## Sus scrofa 60S ribosomal protein L4 (RPL4)

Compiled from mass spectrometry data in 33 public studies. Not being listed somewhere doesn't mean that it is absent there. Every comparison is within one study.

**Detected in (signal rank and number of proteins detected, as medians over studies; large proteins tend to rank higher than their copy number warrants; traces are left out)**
• pituitary gland; rank 60 of 6400 (1 study)
• stomach fundus; rank 63 of 2400 (1 study)
• IPEC-J2 cells; rank 73 of 2000 (1 study)
• IPEC-J2 cells (Sus scrofa with Salmonella enterica); rank 80 of 2100 (1 study)
• distal colon; rank 100 of 3200 (1 study)
• duodenum; rank 120 of 3500 (1 study)
• ileum; rank 120 of 3300 (1 study)
• stomach pylorus; rank 140 of 3000 (1 study)
• cecum; rank 160 of 3500 (1 study)
• jejunum; rank 190 of 3500 (1 study)
• peripheral blood mononuclear cells; rank 180 of 2800 (1 study)
• left ventricle; rank 260 of 5000 (1 study)
• right ventricle; rank 270 of 5000 (1 study)
• left atrium; rank 290 of 5200 (1 study)
• right atrium; rank 320 of 5200 (1 study)
• proximal colon; rank 280 of 3500 (1 study)
• articular cartilage; rank 130 of 520 (1 study)
• jejunum (Sus scrofa domesticus with Porcine epidemic diarrhea virus); rank 230 of 1300 (1 study)
• longissimus dorsi muscle; rank 460 of 5100 (1 study)
• anterior pituitary cells; rank 530 of 6400 (1 study)
• liver; rank 410 of 3700 (2 studies, 320 to 500)
• airway leukocytes; rank 350 of 2400 (1 study)
• jejunum; rank 260 of 1300 (1 study)
• breast; rank 350 of 2200 (1 study)
• pancreas; rank 650 of 6500 (2 studies, 200 to 1100)
• artery; rank 420 of 2100 (1 study)
• lung; rank 600 of 4200 (2 studies, 180 to 1000)
• heart; rank 480 of 2400 (1 study)
• skeletal muscle; rank 550 of 3000 (1 study)
• lung; rank 540 of 2800 (2 studies, 68 to 1000)
• caudate nucleus; rank 740 of 5100 (1 study)
• granulosa cells; rank 650 of 3700 (2 studies, 440 to 870)
• kidney; rank 650 of 3300 (1 study)
• oocytes; rank 480 of 1700 (1 study)
• heart left ventricle; rank 780 of 3500 (1 study)
• cerebral cortex; rank 1200 of 4600 (1 study)
• lung upper lobe; rank 1000 of 2900 (1 study)
• lung lower lobe; rank 1200 of 3200 (1 study)
• endometrium; rank 1600 of 5100 (1 study)

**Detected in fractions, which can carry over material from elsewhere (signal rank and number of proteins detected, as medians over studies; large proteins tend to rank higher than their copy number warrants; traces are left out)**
• liver, microsomes; rank 55 of 1800 (1 study)
• liver, microsomes; rank 100 of 1600 (1 study)
• small intestine, decellularized extracellular matrix; rank 77 of 730 (1 study)
• stomach, decellularized extracellular matrix; rank 120 of 660 (1 study)
• breast, decellularized extracellular matrix; rank 270 of 1300 (1 study)
• small intestine, extracellular matrix; rank 200 of 700 (1 study)
• gastric parietal cells, stimulation-associated vesicles; rank 450 of 2400 (1 study)
• artery, decellularized extracellular matrix; rank 460 of 2400 (1 study)
• gastric parietal cells, tubulovesicles; rank 580 of 2400 (1 study)

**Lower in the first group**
• 240 days vs 60 days of age — backfat of Ningxiang barrow pigs — 1.4x (n=3)